## hxk-3 – Phosphotransferase, Caenorhabditis elegans

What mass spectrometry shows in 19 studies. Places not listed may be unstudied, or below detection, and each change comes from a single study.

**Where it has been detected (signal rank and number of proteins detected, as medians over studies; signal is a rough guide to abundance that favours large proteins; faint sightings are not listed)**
dauer larva [#250 of 3100 (1 study)]
larva [#280 of 3300 (1 study)]
young adult [#1000 of 4900 (3 studies, 650 to 1500)]
whole animal [#1100 of 3600 (4 studies, 140 to 1700)]
whole organism [#1600 of 4500 (3 studies, 1500 to 2200)]
embryo [#1000 of 1900 (1 study)]
whole body [#1900 of 5100 (5 studies, 680 to 2500)]

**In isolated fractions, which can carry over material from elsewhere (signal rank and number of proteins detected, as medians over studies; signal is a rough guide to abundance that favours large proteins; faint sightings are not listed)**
whole-animal lysate, soluble fraction [#760 of 4000 (1 study)]
whole-animal lysate, insoluble fraction [#620 of 2700 (1 study)]

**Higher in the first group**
adult day 10 vs adult day 1, in single whole adult Caenorhabditis elegans worms: 2.1x (n=10)
adult day 5 vs adult day 1, in single whole adult Caenorhabditis elegans worms: 1.9x (n=11)
added Sip1 vs no added chaperone, in insoluble fraction of lysate from non-synchronized hsp-17 deletion Caenorhabditis elegans heated at 37 °C: 2x (n=4)

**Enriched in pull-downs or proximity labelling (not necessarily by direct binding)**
Hsp16.2 pull-down vs pre-immune serum control, at 20 °C, in antiserum co-immunoprecipitations from lysate of mixed-stage Caenorhabditis elegans worms: quantified only in Hsp16.2 20 °C (n=3)
Sip1 pull-down vs pre-immune serum control, at 37 °C, in antiserum co-immunoprecipitations from lysate of mixed-stage Caenorhabditis elegans worms: quantified only in Sip1 37 °C (n=3)
Hsp16.2 pull-down vs pre-immune serum control, at 37 °C, in antiserum co-immunoprecipitations from lysate of mixed-stage Caenorhabditis elegans worms: quantified only in Hsp16.2 37 °C (n=3)